## H2AFX – Histone H2A, Gallus gallus [A0A1L1RNY8]

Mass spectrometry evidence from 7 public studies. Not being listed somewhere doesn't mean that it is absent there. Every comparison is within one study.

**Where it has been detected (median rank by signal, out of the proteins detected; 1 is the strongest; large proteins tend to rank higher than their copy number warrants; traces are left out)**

DT40 cells  rank 160 of 5100 (2 studies, 23 to 290)
chondrogenic micromass culture  rank 1100 of 5900 (1 study)
bursa of Fabricius (Gallus gallus with Reticuloendotheliosis virus)  rank 1100 of 5600 (1 study)
brain  rank 2400 of 6300 (1 study)

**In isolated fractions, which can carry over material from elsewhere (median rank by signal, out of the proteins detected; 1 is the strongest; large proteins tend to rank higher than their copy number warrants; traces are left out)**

DT40 cells, chromatin  rank 58 of 4200 (1 study)

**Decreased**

chondrogenic micromass cultures from chicken embryonic limb bud chondroprogenitor cells; day 15 vs day 1 of chondrogenic culture: 8.8-fold (n=3)
chondrogenic micromass cultures from chicken embryonic limb bud chondroprogenitor cells; day 6 vs day 1 of chondrogenic culture: 6.2-fold (n=3)

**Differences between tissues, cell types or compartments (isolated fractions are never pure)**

Gallus gallus embryo cells; migrasomes (collagen) vs cell body: 1.3-fold lower (n=3)
Gallus gallus embryo cells; migrasomes (trypsin) vs cell body: 2.2-fold lower (n=2)

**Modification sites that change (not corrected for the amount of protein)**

S127 phosphorylation (A0A1L1RNY8): chicken embryos (blastoderm); diapause (cold storage at 16 °C for about a week) vs fresh: 1.4-fold lower (n=3)
S127 phosphorylation (A0A1L1RNY8): chicken embryos (blastoderm); 4 h incubation at 37.8 °C vs diapause: 1.5-fold higher (n=3)